# APZ42_029533 – 60S ribosomal L22 1-like protein, Daphnia magna [A0A164PP21]

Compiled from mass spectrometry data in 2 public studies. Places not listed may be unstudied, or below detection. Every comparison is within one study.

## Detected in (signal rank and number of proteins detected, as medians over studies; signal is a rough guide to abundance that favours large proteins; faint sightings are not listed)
- gut; no. 180 of 5000 (1 study)
- whole organism; no. 140 of 2300 (1 study)
- whole body; no. 220 of 4400 (1 study)